== Mus musculus Abcb10 ATP-binding cassette sub-family B member 10, mitochondrial [Q9JI39] ==

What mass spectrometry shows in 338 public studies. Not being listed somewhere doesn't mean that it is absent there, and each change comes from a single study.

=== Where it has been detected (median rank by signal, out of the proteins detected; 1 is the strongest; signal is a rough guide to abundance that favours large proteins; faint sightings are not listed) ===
- adipose tissue — rank 420 of 6500 (1 study)
- cortical GFP-negative cells — rank 440 of 3200 (1 study)
- reticulocytes — rank 580 of 2000 (1 study)
- cardiomyocytes — rank 530 of 1600 (4 studies, 320 to 880)
- Neuro-2a cells — rank 1200 of 6900 (3 studies, 850 to 2100)
- left ventricle — rank 1100 of 4700 (6 studies, 820 to 1500)
- pelvis — rank 1300 of 6100 (1 study)
- heart left ventricle — rank 930 of 3200 (6 studies, 870 to 1400)
- right ventricle — rank 1100 of 4800 (4 studies, 800 to 1600)
- femur — rank 1300 of 6200 (1 study)
- forearm bone — rank 1400 of 6400 (1 study)
- calvaria — rank 1200 of 4600 (1 study)
- hepatocytes — rank 1300 of 4900 (4 studies, 1000 to 1700)
- pancreatic islets — rank 1600 of 7200 (4 studies, 1100 to 3300)
- KP-1 cells — rank 1200 of 3600 (1 study)
- lung adenocarcinoma cells — rank 1500 of 5500 (1 study)
- fetal liver HSPCs — rank 1200 of 3800 (1 study)
- intestinal villus — rank 650 of 1000 (1 study)
- bone marrow — rank 1400 of 4400 (4 studies, 1000 to 1400)
- left atrium — rank 1500 of 5300 (2 studies, 1200 to 1900)
- ML-1 cells — rank 1800 of 7000 (1 study)
- testis — rank 2100 of 8900 (2 studies, 1200 to 3000)
- heart infarct border zone — rank 1200 of 2900 (1 study)
- NSC-34 cells — rank 1800 of 6300 (1 study)
- KPK cells — rank 1400 of 3700 (1 study)
- MIN6 cells — rank 2100 of 8300 (1 study)
- right atrium — rank 1700 of 5500 (2 studies, 1300 to 2100)
- soleus muscle — rank 1700 of 4800 (5 studies, 910 to 2700)
- brown adipose tissue — rank 1700 of 4600 (9 studies, middle half 1300 to 2200)
- gastric epithelial cells — rank 1600 of 4400 (1 study)
- heart — rank 1500 of 3700 (31 studies, middle half 1200 to 1700)
- kidney tubules — rank 1900 of 6100 (2 studies, 1900 to 2000)
- spleen — rank 2100 of 7000 (10 studies, middle half 1400 to 2900)
- small intestine epithelium — rank 1700 of 4200 (2 studies, 1100 to 2300)
- skeletal muscle fibers — rank 1200 of 1800 (1 study)
- iKras PDAC cells — rank 1900 of 5100 (1 study)
- forebrain — rank 2400 of 7600 (1 study)
- lineage-negative bone marrow cells — rank 1700 of 4000 (1 study)
- hepatoma cells — rank 2700 of 8600 (1 study)
- cortical astrocytes — rank 2400 of 6500 (1 study)
- liver — rank 2100 of 5200 (66 studies, middle half 1900 to 2600)
- gastrocnemius muscle — rank 1900 of 4100 (3 studies, 1200 to 2300)
- fibroblasts — rank 2700 of 7900 (1 study)
- dentate gyrus — rank 2100 of 4700 (1 study)
- stomach — rank 2700 of 7700 (3 studies, 2400 to 4300)
- intestinal crypts — rank 1900 of 3800 (2 studies, 1600 to 2200)
- muscle — rank 1800 of 3500 (1 study)
- kidney — rank 2400 of 5800 (19 studies, middle half 1900 to 2700)
- ileum — rank 2400 of 6100 (1 study)
- embryonic fibroblasts — rank 2500 of 6400 (19 studies, middle half 2000 to 2900)
- N9 microglia — rank 2500 of 6300 (1 study)
- NIH-3T3 cells — rank 2700 of 6800 (3 studies, 1600 to 2800)
- colon epithelium (Mus musculus with Citrobacter rodentium) — rank 2600 of 6300 (1 study)
- colon epithelial cells — rank 2500 of 5800 (4 studies, 2300 to 3300)
- primary hepatocytes — rank 2400 of 4900 (2 studies, 1800 to 3000)
- thalamus — rank 3200 of 8800 (1 study)
- distal colon — rank 2700 of 6000 (1 study)
- proximal colon — rank 2700 of 5900 (1 study)
- bone marrow inflammatory monocytes — rank 2900 of 6700 (1 study)
- skeletal muscle — rank 2800 of 6200 (2 studies, 2000 to 3600)
- LM3 cells — rank 2700 of 5800 (1 study)
- intestinal epithelial cells — rank 3100 of 7300 (1 study)
- B cells — rank 2800 of 6000 (1 study)
- LLC cells — rank 2800 of 5500 (1 study)
- glomeruli — rank 3700 of 9700 (1 study)
- bone marrow neutrophils — rank 2400 of 4100 (2 studies, 2300 to 2500)
- lung fibroblasts — rank 3200 of 7100 (1 study)
- jejunum — rank 2800 of 5400 (3 studies, 1900 to 4500)
- hematopoietic progenitor cells — rank 3100 of 6600 (1 study)
- diaphragm — rank 3100 of 6100 (1 study)
- lung neutrophils — rank 2500 of 4200 (1 study)
- pancreatic cancer cells — rank 3300 of 7100 (1 study)
- circle of Willis — rank 2500 of 4000 (1 study)
- glomerulus — rank 2900 of 5100 (2 studies, 2700 to 3000)
- hippocampal neurons — rank 3600 of 8000 (1 study)
- thoracic aorta — rank 3600 of 7900 (1 study)
- kidney glomerulus — rank 3700 of 8800 (1 study)
- sperm — rank 2700 of 4600 (2 studies, 2000 to 3400)
- intestine — rank 3200 of 6200 (2 studies, 2500 to 4000)
- striatum — rank 3800 of 8800 (1 study)
- small intestine — rank 3400 of 6900 (1 study)
- astrocytes — rank 3400 of 6800 (2 studies, 3100 to 3800)
- Hoxb8-derived neutrophils — rank 2600 of 3900 (1 study)
- lung — rank 3700 of 7900 (7 studies, 2500 to 4600)
- marginal zone B cells — rank 3000 of 4900 (1 study)
- splenic marginal zone B cells — rank 3000 of 4900 (1 study)
- intestinal organoids — rank 3100 of 5300 (2 studies, 3000 to 3200)
- submandibular gland — rank 2700 of 3900 (1 study)
- cardiac outflow tract — rank 3400 of 6200 (1 study)
- cerebellum — rank 3600 of 6900 (3 studies, 3400 to 4400)
- subcutaneous adipose tissue — rank 4000 of 8700 (1 study)
- MutuDC cells — rank 3500 of 6400 (1 study)
- hippocampus — rank 3600 of 6700 (11 studies, middle half 3300 to 4300)
- cortex — rank 3600 of 6700 (1 study)
- anterior presomitic mesoderm — rank 3800 of 7500 (1 study)
- Hepa 1-6 cells — rank 3900 of 7800 (1 study)
- glomerular endothelial cells — rank 2800 of 4000 (1 study)
- MEF cells — rank 3200 of 5100 (1 study)
- retina — rank 3900 of 7300 (1 study)
- brain endothelial cells — rank 3400 of 5500 (3 studies, 2100 to 3600)
- activated B cells — rank 4000 of 7800 (2 studies, 3500 to 4500)
- large intestine — rank 3900 of 7300 (1 study)
- visceral adipose tissue — rank 4300 of 8700 (1 study)
- spleen B cells — rank 3500 of 5900 (2 studies, 3300 to 3700)
- embryonic stem cells — rank 3800 of 6800 (9 studies, middle half 3100 to 4200)
- C2C12 cells — rank 3600 of 6100 (2 studies, 3100 to 4100)
- cancer-associated fibroblasts — rank 3400 of 5500 (1 study)
- paw skin — rank 3900 of 6900 (2 studies, 2900 to 4800)
- brain — rank 4000 of 7500 (10 studies, middle half 3500 to 4500)
- Paneth cells — rank 3200 of 4600 (1 study)
- podocytes — rank 4000 of 7400 (1 study)
- posterior presomitic mesoderm — rank 4100 of 7400 (1 study)
- mini-oocytes — rank 3700 of 6000 (1 study)
- gastruloids — rank 3400 of 5000 (1 study)
- BV-2 cells — rank 3800 of 6200 (3 studies, 2800 to 4900)
- gonadal adipose tissue — rank 4000 of 6400 (1 study)
- somites — rank 4300 of 7500 (1 study)
- Th2 cells — rank 4200 of 7100 (1 study)
- cerebral cortex — rank 4400 of 7900 (2 studies, 4300 to 4500)
- Ba/F3 cells — rank 3800 of 5700 (1 study)
- preosteoclasts — rank 3700 of 5600 (1 study)
- ovary — rank 4500 of 7900 (1 study)
- hypothalamus — rank 4200 of 6700 (4 studies, 4100 to 4400)
- subcutaneous white adipose tissue — rank 4000 of 6100 (3 studies, 3900 to 4000)
- tenocytes — rank 4000 of 6200 (1 study)
- CD8+ T cells — rank 4400 of 7200 (4 studies, 3700 to 4700)
- B16-F10 cells — rank 4500 of 7400 (1 study)
- dorsal root ganglion — rank 4600 of 7900 (3 studies, 2600 to 5700)
- thymus — rank 4700 of 8000 (1 study)
- splenic red pulp macrophages — rank 4200 of 6400 (1 study)
- bone marrow-derived macrophages — rank 4700 of 8000 (2 studies, 3800 to 5700)
- spinal cord stem cell cultures — rank 4700 of 7700 (1 study)
- microglia — rank 4600 of 7400 (3 studies, 3600 to 5600)
- colon — rank 4600 of 7500 (5 studies, 2000 to 5500)
- cortical neurons — rank 4700 of 7700 (2 studies, 4600 to 4800)
- pancreas — rank 4600 of 7400 (2 studies, 4300 to 5000)
- gonadal white adipocytes — rank 4700 of 7600 (1 study)
- prefrontal cortex — rank 4300 of 6300 (2 studies)
- sciatic nerve — rank 4400 of 6700 (2 studies, 4300 to 4600)
- spinal cord macrophages — rank 5000 of 8400 (1 study)
- IMG microglial cells — rank 4800 of 7700 (2 studies, 4800 to 4900)
- spinal cord — rank 4600 of 6900 (1 study)
- primary neurons — rank 5500 of 9200 (1 study)
- blood progenitor cells — rank 5400 of 8300 (1 study)

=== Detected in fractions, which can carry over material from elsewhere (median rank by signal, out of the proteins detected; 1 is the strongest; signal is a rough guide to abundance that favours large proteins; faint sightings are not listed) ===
- brown adipose tissue, mitochondria — rank 360 of 4300 (1 study)
- spleen, integral membranes — rank 300 of 2200 (1 study)
- heart, integral membranes — rank 230 of 1100 (1 study)
- heart, mitochondria — rank 320 of 2000 (2 studies)
- heart, membranes — rank 730 of 3800 (2 studies, 710 to 750)
- heart left ventricle, soluble fraction — rank 1400 of 5500 (1 study)
- liver, cytoplasm — rank 2000 of 6600 (1 study)
- bone marrow, membranes — rank 2500 of 8500 (1 study)

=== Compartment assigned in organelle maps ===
- mitochondrion — cortical neurons, primary neurons, liver

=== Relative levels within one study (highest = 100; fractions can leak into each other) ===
- left ventricle 100, right ventricle 87, left atrium 64, right atrium 50
- liver 100, kidney 66, brain 36
- kidney 100, lung 20, spleen 13
- liver 100, kidney 82, brain 43
- bone marrow 100, spleen 85, heart 81, stomach 49, down to small intestine 23
- fractions of 4T1 cells: 2800 g pellet 100, motile vesicles 98, blebbisomes 70, large extracellular vesicles 15, down to small extracellular vesicles 1

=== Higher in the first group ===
- quizartinib (24 h) vs untreated — mouse Ba/F3 cells expressing FLT3-ITD with the insertion in the tyrosine kinase domain — 1.5-fold (n=4)
- CD3/CD28 activation for 48 h vs non-stimulated, empty vector — primary CD4+ T cells from mice transduced with an empty vector — 1.7-fold (n=4)
- CD3/CD28 stimulation for 48 h vs not stimulated, Foxk1 knockout — CD8+ T cells from wild-type mice — 2-fold (n=4)
- CYLD-deficient vs wild-type, day 3 of reprogramming — mouse embryonic fibroblasts and early iPSC colonies during reprogramming with Yamanaka factors — 2.3-fold (n=3)
- CYLD-deficient vs wild-type, day 4 of reprogramming — mouse embryonic fibroblasts and early iPSC colonies during reprogramming with Yamanaka factors — 1.9-fold (n=3)
- day 3 vs day 0 of reprogramming, CYLD-deficient — mouse embryonic fibroblasts and early iPSC colonies during reprogramming with Yamanaka factors — 1.8-fold (n=3)
- Polrmt knockout vs control — Percoll-purified mitochondria from hearts of mice — 2.5-fold (n=9)
- Mterf4 knockout vs control — Percoll-purified mitochondria from hearts of mice — 1.9-fold (n=4)
- day 4 neutrophils vs day 0 progenitors, control cells — neutrophils differentiated from mouse Hoxb8 cells for 4 days vs mouse Hoxb8 cell-derived progenitors, before differentiation — 2.1-fold (n=3)
- differentiated enterocyte-like state (Wnt inhibition with IWP-2) vs crypt-like state (Wnt stimulation with CHIR99021) — mini-gut organoids grown from mouse Lgr5+ intestinal stem cells in Matrigel — 1.7-fold (n=3)
- differentiated (Wnt inhibition, IWP-2) vs crypt-like (Wnt stimulation, CHIR99021) — mini-gut organoids grown in Matrigel from mouse Lgr5+ intestinal stem cells — 1.7-fold (n=3)
- 4 weeks vs 1 week of age — kidney of C57BL/6J mice — 1.9-fold (n=10)
- NPLC0393 vs no NPLC0393, both with CCl4 — liver of male C57BL/6 mice — 1.5-fold (n=3)
- Erk1 R84H vs wild-type Erk1, day 3 — NIH3T3 mouse fibroblast stable clones expressing human Erk1 — 2-fold (n=3)
- 24 h 2D culture of primary hepatocytes vs whole liver — primary hepatocytes isolated from liver of adult male C57BL/6NTac mice and 2D-cultured vs liver of adult male C57BL/6NTac mice — quantified only in Cultured 24 h (n=8)
- Ube2h conditional knockout (Vav1-Cre) vs wild type — sorted blood reticulocytes of mice — 1.3-fold (n=3)
- zygotene vs leptotene spermatocytes — sorted male germ cells from mouse testis — 11-fold (n=3)
- cold (5 °C) vs thermoneutral (30 °C), 3 weeks — subcutaneous white adipose tissue of male C57BL/6J mice — 2.1-fold (n=5)

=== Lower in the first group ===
- LPS + IL-4 stimulation vs naive — primary B cells from mouse lymph nodes, activated in culture — 2.4-fold (n=3)
- TLR9 ligand added vs none, in wild-type B cells stimulated with anti-IgM and anti-CD40 — splenic CD23+ B cells from mice, purified and stimulated in vitro — 1.4-fold (n=4)
- TLR9 ligand added vs none, in Rock1 knockout B cells stimulated with anti-IgM and anti-CD40 — splenic CD23+ B cells from mice, purified and stimulated in vitro — 1.5-fold (n=4)
- anti-CD40 + IL-4 (40 h) vs naive — B cells purified from lymph nodes of adult C57BL/6 mice — 1.7-fold (n=3)
- anti-IgM + anti-CD40 (40 h) vs naive — B cells purified from lymph nodes of adult C57BL/6 mice — 2.8-fold (n=3)
- adenine-induced chronic kidney disease vs control diet, both vehicle-treated — tibial bone marrow of adult male C57BL/6JCrl mice — 1.7-fold (n=5)
- wild-type C. rodentium-attached cells (6 dpi) vs uninfected — EpCAM+ colonic epithelial cells sorted from distal colon of C57BL/6 mice — 1.4-fold (n=3)
- CRM12 C. rodentium-attached cells (6 dpi) vs uninfected — EpCAM+ colonic epithelial cells sorted from distal colon of C57BL/6 mice — 1.3-fold (n=3)
- 48 h vs 0 h — mouse embryonic stem cell-derived gastruloids — 1.5-fold (n=3)
- 72 h vs 0 h — mouse embryonic stem cell-derived gastruloids — 1.5-fold (n=3)
- 120 h vs 0 h — mouse embryonic stem cell-derived gastruloids — 1.8-fold (n=3)
- Bud23 knockout (Mck-Cre) vs Cre-negative littermate control — hearts of 26-day-old Bud23 fl/fl mice — 1.6-fold (n=3)
- heterozygous Chchd10 mutant knock-in vs wild type — heart tissue of mice — 2.3-fold (n=4)
- AAV wild-type Rbm20 vs PBS, in wild-type mice — hearts of mice — 1.3-fold (n=4)
- Rbm20-R636Q homozygous (DCM) vs wild type, both given PBS — hearts of mice — 1.5-fold (n=4)
- Rbm20 P635L knock-in vs wild type — NP-40 soluble fraction of left ventricles of 14-17 week old mice — 1.4-fold (n=6)
- Rbm20 R636Q knock-in vs wild type — NP-40 soluble fraction of left ventricles of 14-17 week old mice — 1.6-fold (n=6)
- wild-type Citrobacter rodentium infection vs uninfected — intestinal epithelial cells isolated from the colon of mice — 1.3-fold (n=2)
- DEN-induced tumor vs nontumor tissue of DEN-treated mice — mitochondria isolated from liver of adult C3H/HeJ mice — 2-fold (n=9)
- CDAHFD vs regular chow — liver of mice — 1.7-fold (n=6)
- CCl4 vs olive oil control — liver of male C57BL/6 mice — 1.6-fold (n=3)
- advanced NASH (fibrotic) vs normal — liver of mice — 2-fold (n=8)
- hepatocyte-specific Atg7 knockout vs control — cytoplasmic fraction of livers from 3-month-old C57BL/6 mice — 2.7-fold
- high-fat diet vs normal chow diet — liver of mice — 2-fold (n=8)
- postnatal day 10 vs day 5 — oocytes isolated from mouse ovaries — quantified only in P5 (n=6)
- Pkp2 conditional knockout vs control — right ventricle of mice — 1.4-fold (n=5)
- 4 weeks vs 1 week of age — spleen of C57BL/6J mice — 2.2-fold (n=10)
- 8 weeks vs 4 weeks of age — spleen of C57BL/6J mice — 2.5-fold (n=10)
- high-fat diet vs control diet — visceral white adipose tissue of adult male C57BL/6 mice — 1.8-fold (n=6)

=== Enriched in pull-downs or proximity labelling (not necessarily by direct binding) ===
- anti-GR pull-down vs IgG pull-down, in wild-type cells — anti-GR ChIP pull-downs from mouse embryonic fibroblasts — quantified only in wild-type GR (n=3)
- BMAL1 pull-down vs IgG, nucleolar fraction at ZT8 — pull-downs from nucleolar fractions of livers of wild-type mice vs pull-downs from pooled nucleoplasmic and nucleolar fractions of livers of wild-type mice — quantified only in BMAL1 NO ZT8 (n=4)

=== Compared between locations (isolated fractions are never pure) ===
- MoVes vs small EVs — extracellular vesicles from mouse 4T1 breast cancer cells — 240-fold higher (n=3)
- MoVes vs large EVs — extracellular vesicles from mouse 4T1 breast cancer cells — 5.9-fold higher (n=3)
- villi vs crypts, both pair-fed — Mus musculus — 2-fold higher (n=7)
- kidney vs brain — Mus musculus — 1.8-fold higher (n=2)
- kidney vs brain — Mus musculus — 1.9-fold higher (n=2)
- liver vs brain — Mus musculus — 2.8-fold higher (n=2)
- liver vs brain — Mus musculus — 2.3-fold higher (n=2)
- lung vs kidney — Mus musculus — 5.7-fold lower (n=3)
- right atrium vs right ventricle — heart tissue of mice — 1.8-fold lower (n=3)